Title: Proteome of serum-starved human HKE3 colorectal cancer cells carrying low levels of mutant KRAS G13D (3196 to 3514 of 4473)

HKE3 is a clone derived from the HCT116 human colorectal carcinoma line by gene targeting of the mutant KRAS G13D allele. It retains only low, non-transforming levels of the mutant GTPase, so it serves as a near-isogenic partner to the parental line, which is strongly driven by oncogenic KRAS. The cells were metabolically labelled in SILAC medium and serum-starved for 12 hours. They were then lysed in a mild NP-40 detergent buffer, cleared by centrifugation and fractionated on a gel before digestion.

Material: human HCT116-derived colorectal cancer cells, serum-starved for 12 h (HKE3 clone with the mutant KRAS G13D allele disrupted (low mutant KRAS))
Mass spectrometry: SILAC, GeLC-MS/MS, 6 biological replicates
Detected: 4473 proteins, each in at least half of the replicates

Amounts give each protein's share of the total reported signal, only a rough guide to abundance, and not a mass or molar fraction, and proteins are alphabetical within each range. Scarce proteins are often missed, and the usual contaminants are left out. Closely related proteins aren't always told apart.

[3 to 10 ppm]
Acylphosphatase-2 (ACYP2)
Adenosine deaminase (ADA)
Alpha-adducin (ADD1)
ADP-dependent glucokinase (ADPGK)
RAC-alpha serine/threonine-protein kinase (AKT1)
Delta-aminolevulinic acid dehydratase (ALAD)
Anaphase-promoting complex subunit 2 (ANAPC2)
Anaphase-promoting complex subunit 4 (ANAPC4)
Ankyrin repeat and MYND domain-containing protein 2 (ANKMY2)
Anillin (ANLN)
Amyloid-beta precursor protein (APP)
Brefeldin A-inhibited guanine nucleotide-exchange protein 1 (ARFGEF1)
Rho guanine nucleotide exchange factor 10 (ARHGEF10)
AT-rich interactive domain-containing protein 5B (ARID5B)
PRA1 family protein 3 (ARL6IP5)
Histone chaperone ASF1A (ASF1A)
Tether containing UBX domain for GLUT4 (ASPSCR1)
Arginyl-tRNA--protein transferase 1 (ATE1)
Ataxin-7-like protein 3B (ATXN7L3B)
Beta-1,4-galactosyltransferase 5 (B4GALT5)
B-cell CLL/lymphoma 9-like protein (BCL9L)
D-beta-hydroxybutyrate dehydrogenase, mitochondrial (BDH1)
Biogenesis of lysosome-related organelles complex 1 subunit 3 (BLOC1S3)
Biogenesis of lysosome-related organelles complex 1 subunit 4 (BLOC1S4)
Bridge-like lipid transfer protein family member 3A (BLTP3A)
Bromodomain-containing protein 4 (BRD4)
UPF0235 protein C15orf40 (C15orf40)
UPF0690 protein C1orf52 (C1orf52)
UPF0488 protein C8orf33 (C8orf33)
F-actin-uncapping protein LRRC16A (CARMIL1)
Caspase-6 (CASP6)
Coiled-coil and C2 domain-containing protein 1B (CC2D1B)
Coiled-coil domain-containing protein 134 (CCDC134)
Coiled-coil domain-containing protein 25 (CCDC25)
G2/mitotic-specific cyclin-B1 (CCNB1)
G1/S-specific cyclin-D1 (CCND1)
Cyclin-T1 (CCNT1)
CD276 antigen (CD276)
CD99 antigen (CD99)
Cell division cycle protein 16 homolog (CDC16)
Hsp90 co-chaperone Cdc37-like 1 (CDC37L1)
Serine/threonine-protein kinase MRCK alpha (CDC42BPA)
Serine/threonine-protein kinase MRCK gamma (CDC42BPG)
Cyclin-dependent kinase 12 (CDK12)
Cyclin-dependent kinase 2-associated protein 1 (CDK2AP1/CDK2AP2)
Cyclin-dependent kinase inhibitor 1 (CDKN1A)
Ceramide synthase 6 (CERS6)
Centrin-2 (CETN2)
CGG triplet repeat-binding protein 1 (CGGBP1)
Cingulin (CGN)
Chromosome alignment-maintaining phosphoprotein 1 (CHAMP1)
Chromodomain-helicase-DNA-binding protein 1 (CHD1)
Chitinase domain-containing protein 1 (CHID1)
Chromosome transmission fidelity protein 8 homolog (CHTF8)
Cyclin-dependent kinases regulatory subunit 1 (CKS1B)
Claudin-4 (CLDN4)
Chloride intracellular channel protein 3 (CLIC3)
CAP-Gly domain-containing linker protein 2 (CLIP2)
Calmin (CLMN)
Lipid scramblase CLPTM1L (CLPTM1L)
COX assembly mitochondrial protein 2 homolog (CMC2)
Cap-specific mRNA (nucleoside-2'-O-)-methyltransferase 1 (CMTR1)
CCR4-NOT transcription complex subunit 7 (CNOT7)
Conserved oligomeric Golgi complex subunit 4 (COG4)
Cytochrome c oxidase copper chaperone (COX17)
Carbamoyl-phosphate synthase [ammonia], mitochondrial (CPS1)
Lambda-crystallin homolog (CRYL1)
Quinone oxidoreductase-like protein 1 (CRYZL1)
Cystatin-C (CST3)
Cytoplasmic FMR1-interacting protein 2 (CYFIP2)
Death-associated protein 1 (DAP)
Death domain-associated protein 6 (DAXX)
DDB1- and CUL4-associated factor 13 (DCAF13)
DCN1-like protein 3 (DCUN1D3)
ATP-dependent DNA/RNA helicase DHX36 (DHX36)
Death-inducer obliterator 1 (DIDO1)
H/ACA ribonucleoprotein complex subunit DKC1 (DKC1)
Dynein axonemal assembly factor 10 (DNAAF10)
DnaJ homolog subfamily A member 4 (DNAJA4)
DnaJ homolog subfamily C member 16 (DNAJC16)
Deoxyribonuclease-2-alpha (DNASE2)
Dedicator of cytokinesis protein 1 (DOCK1)
2-(3-amino-3-carboxypropyl)histidine synthase subunit 2 (DPH2)
Sister chromatid cohesion protein DCC1 (DSCC1)
Enoyl-CoA delta isomerase 2 (ECI2)
Probable RNA-binding protein EIF1AD (EIF1AD)
Eukaryotic translation initiation factor 2D (EIF2D)
EARP and GARP complex-interacting protein 1 (EIPR1)
ELMO domain-containing protein 2 (ELMOD2)
ER membrane protein complex subunit 10 (EMC10)
Epiplakin (EPPK1)
DNA excision repair protein ERCC-6-like (ERCC6L)
Exocyst complex component 2 (EXOC2)
Exocyst complex component 7 (EXOC7)
Exocyst complex component 8 (EXOC8)
Protein FAM210A (FAM210A)
F-box only protein 6 (FBXO6)
Fos-related antigen 1 (FOSL1)
Protein FRG1 (FRG1)
Tissue alpha-L-fucosidase (FUCA1)
RNA-binding protein FXR2 (FXR2)
FYVE and coiled-coil domain-containing protein 1 (FYCO1)
N-acetylgalactosamine kinase (GALK2)
N-acetylgalactosaminyltransferase 7 (GALNT7)
Glucose-induced degradation protein 8 homolog (GID8)
DNA replication complex GINS protein PSF3 (GINS3)
Glucosamine-6-phosphate deaminase 2 (GNPDA2)
Golgin subfamily A member 5 (GOLGA5)
Probable glutathione peroxidase 8 (GPX8)
GrpE protein homolog 2, mitochondrial (GRPEL2)
Glycogen synthase kinase-3 beta (GSK3B)
Transcription initiation factor IIA subunit 1 (GTF2A1)
Transcription initiation factor IIE subunit beta (GTF2E2)
General transcription factor IIH subunit 2-like protein (GTF2H2C/GTF2H2)
General transcription factor 3C polypeptide 2 (GTF3C2)
General transcription factor 3C polypeptide 3 (GTF3C3)
General transcription factor 3C polypeptide 4 (GTF3C4)
Haloacid dehalogenase-like hydrolase domain-containing protein 3 (HDHD3)
Hypoxia-inducible factor 1-alpha inhibitor (HIF1AN)
Huntingtin-interacting protein 1 (HIP1)
Histone PARylation factor 1 (HPF1)
Inactive hydroxysteroid dehydrogenase-like protein 1 (HSDL1)
Serine protease HTRA2, mitochondrial (HTRA2)
Phosphatidylinositide phosphatase SAC2 (INPP5F)
Integrator complex subunit 11 (INTS11)
Immunity-related GTPase family Q protein (IRGQ)
Pre-mRNA-splicing factor ISY1 homolog (ISY1)
E3 ubiquitin-protein ligase Itchy homolog (ITCH)
Inositol-tetrakisphosphate 1-kinase (ITPK1)
Protein IWS1 homolog (IWS1)
BTB/POZ domain-containing protein KCTD5 (KCTD5)
Uncharacterized protein KIAA1143 (KIAA1143)
Uncharacterized protein KIAA2013 (KIAA2013)
Kinesin-like protein KIF2B (KIF2B)
Kinesin-like protein KIF2C (KIF2C)
Kallikrein-6 (KLK6)
Laminin subunit gamma-1 (LAMC1)
Lysocardiolipin acyltransferase 1 (LCLAT1)
Leucine carboxyl methyltransferase 1 (LCMT1)
Lethal(2) giant larvae protein homolog 1 (LLGL1)
Lipoma-preferred partner (LPP)
Leucine-rich repeat flightless-interacting protein 2 (LRRFIP2)
Core histone macro-H2A.1 (MACROH2A1)
Mitogen-activated protein kinase 8 (MAPK8)
Muscleblind-like protein 2 (MBNL2)
Myelin basic protein (MBP)
Methylcrotonoyl-CoA carboxylase beta chain, mitochondrial (MCCC2)
Mediator of DNA damage checkpoint protein 1 (MDC1)
Mediator of RNA polymerase II transcription subunit 16 (MED16)
Mediator of RNA polymerase II transcription subunit 22 (MED22)
Mediator of RNA polymerase II transcription subunit 24 (MED24)
eEF1A lysine and N-terminal methyltransferase (METTL13)
RNA N(6)-adenosine-methyltransferase METTL16 (METTL16)
[F-actin]-monooxygenase MICAL1 (MICAL1)
E3 ubiquitin-protein ligase Midline-1 (MID1)
Misshapen-like kinase 1 (MINK1)
Mannose-P-dolichol utilization defect 1 protein (MPDU1)
Myelin protein zero-like protein 1 (MPZL1)
Large ribosomal subunit protein uL10m (MRPL10)
Large ribosomal subunit protein uL13m (MRPL13)
Large ribosomal subunit protein bL20m (MRPL20)
Large ribosomal subunit protein bL27m (MRPL27)
Large ribosomal subunit protein mL38 (MRPL38)
Large ribosomal subunit protein mL44 (MRPL44)
Large ribosomal subunit protein mL45 (MRPL45)
Large ribosomal subunit protein bL9m (MRPL9)
Protein misato homolog 1 (MSTO1)
Cytochrome b (MT-CYB)
Translation initiation factor IF-2, mitochondrial (MTIF2)
Microtubule-associated tumor suppressor 1 (MTUS1)
Matrix-remodeling-associated protein 7 (MXRA7)
N-alpha-acetyltransferase 30 (NAA30)
Condensin-2 complex subunit D3 (NCAPD3)
Condensin-2 complex subunit G2 (NCAPG2)
Nuclear receptor coactivator 2 (NCOA2)
Neuronal calcium sensor 1 (NCS1)
NADH dehydrogenase [ubiquinone] iron-sulfur protein 6, mitochondrial (NDUFS6)
NADH dehydrogenase [ubiquinone] iron-sulfur protein 7, mitochondrial (NDUFS7)
Cysteine desulfurase (NFS1)
NFU1 iron-sulfur cluster scaffold homolog, mitochondrial (NFU1)
H/ACA ribonucleoprotein complex subunit 2 (NHP2)
NK-tumor recognition protein (NKTR)
N-myc-interactor (NMI)
Nucleolar complex protein 4 homolog (NOC4L)
Nucleolar protein 11 (NOL11)
Nuclear receptor 2C2-associated protein (NR2C2AP)
7-methylguanosine phosphate-specific 5'-nucleotidase (NT5C3B)
U8 snoRNA-decapping enzyme (NUDT16)
ADP-ribose pyrophosphatase, mitochondrial (NUDT9)
Nucleoporin p58/p45 (NUP58)
Origin recognition complex subunit 5 (ORC5)
Phosphofurin acidic cluster sorting protein 1 (PACS1)
Bifunctional 3'-phosphoadenosine 5'-phosphosulfate synthase 2 (PAPSS2)
mRNA (2'-O-methyladenosine-N(6)-)-methyltransferase (PCIF1)
Proprotein convertase subtilisin/kexin type 9 (PCSK9)
Phosducin-like protein (PDCL)
Myomegalin (PDE4DIP)
Peflin (PEF1)
Peroxisomal biogenesis factor 19 (PEX19)
Phosphorylase b kinase regulatory subunit alpha, skeletal muscle isoform (PHKA1)
Putative phospholipase B-like 2 (PLBD2)
Phospholipid scramblase 1 (PLSCR1)
GDP-fucose protein O-fucosyltransferase 2 (POFUT2)
DNA-directed RNA polymerase II subunit RPB11-a (POLR2J/POLR2J3/POLR2J2)
DNA-directed RNA polymerase III subunit RPC2 (POLR3B)
Ribonuclease P protein subunit p20 (POP7)
Protoporphyrinogen oxidase (PPOX)
Serine/threonine-protein phosphatase PP1-gamma catalytic subunit (PPP1CC)
RelA-associated inhibitor (PPP1R13L)
Calcineurin subunit B type 1 (PPP3R1)
Serine/threonine-protein phosphatase 6 regulatory subunit 1 (PPP6R1)
Palmitoyl-protein thioesterase 1 (PPT1)
Lysosomal Pro-X carboxypeptidase (PRCP)
Guanine nucleotide-exchange factor SEC12 (PREB)
Interferon-inducible double-stranded RNA-dependent protein kinase activator A (PRKRA)
Major prion protein (PRNP)
Mitochondrial ribonuclease P catalytic subunit (PRORP)
Serine/threonine-protein kinase PRP4 homolog (PRP4K)
Pre-mRNA-splicing factor 38A (PRPF38A)
Polypyrimidine tract-binding protein 3 (PTBP3)
Prostaglandin E synthase (PTGES)
Prostaglandin reductase 3 (PTGR3)
Protein-tyrosine kinase 2-beta (PTK2B)
Glycogen phosphorylase, muscle form (PYGM)
Transcriptional regulator QRICH1 (QRICH1)
Ras-related protein Rab-11A (RAB11A)
Ras-related protein Rab-3A (RAB3A)
Ras-related protein Rab-43 (RAB43)
Prenylated Rab acceptor protein 1 (RABAC1)
Ras-related C3 botulinum toxin substrate 3 (RAC3)
Ankycorbin (RAI14)
Ran-binding protein 6 (RANBP6)
Ran-binding protein 9 (RANBP9)
RNA-binding protein 15 (RBM15)
MHC class II regulatory factor RFX1 (RFX1)
RNA ligase 1 (RLIG1)
E3 ubiquitin-protein ligase RNF126 (RNF126)
Large ribosomal subunit protein eL36 (RPL36)
Active regulator of SIRT1 (RPS19BP1)
Rotatin (RTTN)
Protein S100-A8 (S100A8)
Sorting and assembly machinery component 50 homolog (SAMM50)
Histone deacetylase complex subunit SAP130 (SAP130)
SEC14-like protein 2 (SEC14L2)
Ethanolaminephosphotransferase 1 (SELENOI)
Small EDRK-rich factor 2 (SERF2)
Serpin B8 (SERPINB8)
Histone-lysine N-methyltransferase SETD1A (SETD1A)
Nucleotide exchange factor SIL1 (SIL1)
Solute carrier family 12 member 4 (SLC12A4)
Solute carrier family 25 member 32 (SLC25A32)
Sodium-coupled neutral amino acid symporter 1 (SLC38A1)
Zinc transporter ZIP11 (SLC39A11)
Choline transporter-like protein 2 (SLC44A2)
High affinity cationic amino acid transporter 1 (SLC7A1)
SWI/SNF-related matrix-associated actin-dependent regulator of chromatin subfamily D member 1 (SMARCD1)
Smoothelin (SMTN)
Synaptosomal-associated protein 29 (SNAP29)
Sorting nexin-4 (SNX4)
Spastin (SPAST)
Spindlin-1 (SPIN1)
Splicing regulatory glutamine/lysine-rich protein 1 (SREK1)
SLIT-ROBO Rho GTPase-activating protein 1 (SRGAP1)
Double-stranded RNA-binding protein Staufen homolog 1 (STAU1)
Stromal interaction molecule 1 (STIM1)
Serine/threonine-protein kinase 38 (STK38)
Stomatin (STOM)
Syntaxin-18 (STX18)
Small VCP/p97-interacting protein (SVIP)
Pre-mRNA-splicing factor SYF2 (SYF2)
Synaptojanin-2 (SYNJ2)
E3 ubiquitin-protein ligase synoviolin (SYVN1)
SUZ RNA-binding domain-containing (SZRD1)
TBC1 domain family member 10B (TBC1D10B)
TBC1 domain family member 24 (TBC1D24)
Tyrosyl-DNA phosphodiesterase 2 (TDP2)
Telomere length regulation protein TEL2 homolog (TELO2)
Trans-Golgi network integral membrane protein 2 (TGOLN2)
THO complex subunit 1 (THOC1)
THO complex subunit 6 (THOC6)
Mitochondrial import inner membrane translocase subunit Tim21 (TIMM21)
Mitochondrial import inner membrane translocase subunit Tim22 (TIMM22)
Mitochondrial import inner membrane translocase subunit Tim23 (TIMM23/TIMM23B)
Transmembrane protein 126A (TMEM126A)
Putative divalent cation/proton antiporter TMEM165 (TMEM165)
Transmembrane protein 192 (TMEM192)
Transmembrane protein 245 (TMEM245)
Transmembrane protein 263 (TMEM263)
Transmembrane protein 87A (TMEM87A)
TRAF2 and NCK-interacting protein kinase (TNIK)
Tumor protein p63-regulated gene 1-like protein (TPRG1L)
Trafficking protein particle complex subunit 1 (TRAPPC1)
Trafficking protein particle complex subunit 11 (TRAPPC11)
Trafficking protein particle complex subunit 4 (TRAPPC4)
Trafficking protein particle complex subunit 6B (TRAPPC6B)
E3 ubiquitin-protein ligase TRIM65 (TRIM65)
Tetratricopeptide repeat protein 19, mitochondrial (TTC19)
Gamma-taxilin (TXLNG)
Ubiquitin-conjugating enzyme E2 R2 (UBE2R2)
E3 ubiquitin-protein ligase UHRF1 (UHRF1)
Vesicle transport protein USE1 (USE1)
Versican core protein (VCAN)
Vacuole membrane protein 1 (VMP1)
Vacuolar protein sorting-associated protein 33A (VPS33A)
Vacuolar protein sorting-associated protein 33B (VPS33B)
Vacuolar protein sorting-associated protein 45 (VPS45)
von Willebrand factor A domain-containing protein 8 (VWA8)
Putative WAS protein family homolog 3 (WASH3P/WASH2P)
WASH complex subunit 4 (WASHC4)
WD repeat-containing protein 26 (WDR26)
pre-mRNA 3' end processing protein WDR33 (WDR33)
WD repeat-containing protein 55 (WDR55)
tRNA (34-2'-O)-methyltransferase regulator WDR6 (WDR6)
WD repeat-containing protein 70 (WDR70)
5'-3' exoribonuclease 1 (XRN1)
Zinc finger CCCH domain-containing protein 14 (ZC3H14)
Zinc finger CCCH domain-containing protein 4 (ZC3H4)
Zinc finger protein-like 1 (ZFPL1)
Zinc finger matrin-type protein 2 (ZMAT2)